Syndecan-2 (Sdc2), Rattus norvegicus

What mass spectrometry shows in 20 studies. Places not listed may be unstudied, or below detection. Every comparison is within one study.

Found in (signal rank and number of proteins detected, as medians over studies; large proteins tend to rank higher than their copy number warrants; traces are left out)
- bone marrow mesenchymal stromal cells: #1100 of 7300 (1 study)
- glomerulus: #1500 of 6200 (1 study)
- kidney tubules: #1900 of 5900 (1 study)
- cardiac fibroblasts: #1400 of 2800 (1 study)
- kidney: #2100 of 4000 (4 studies, 1600 to 3800)
- liver: #2600 of 4100 (3 studies, 1600 to 3200)
- lateral septum: #2500 of 3800 (1 study)
- lung: #3300 of 5100 (3 studies, 1900 to 4200)
- hippocampus: #4500 of 8000 (3 studies, 3000 to 5700)
- neurointermediate lobe of pituitary: #4600 of 7000 (1 study)
- heart: #4600 of 6700 (1 study)

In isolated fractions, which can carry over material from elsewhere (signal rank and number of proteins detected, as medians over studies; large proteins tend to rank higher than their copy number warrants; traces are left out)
- L6 myoblasts, membranes: #840 of 6200 (1 study)

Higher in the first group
- Tbx18 transduction vs GFP transduction [neonatal rat ventricular myocytes in culture]: 2.7x (n=5)
- 3D spheroid culture vs 2D monolayer culture [primary cells from DMBA-induced mammary tumours of female Wistar rats, expanded in culture]: 2.6x (n=5)

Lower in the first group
- thapsigargin 200 nM (24 h) vs untreated [rat INS-1E insulinoma cells]: 1.4x (n=2)

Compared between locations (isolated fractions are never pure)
- lung vs kidney [Rattus norvegicus]: 1.6x lower (n=4)
- testis vs kidney [Rattus norvegicus]: quantified only in kidney (n=4)

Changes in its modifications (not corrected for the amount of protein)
- S187 phosphorylation (P34900): DNP vs untreated [differentiated rat L6 myotubes]: 2.1x higher (n=4)
- S187 phosphorylation (P34900): hyperosmotic stress vs untreated [differentiated rat L6 myotubes]: 2.3x higher (n=3)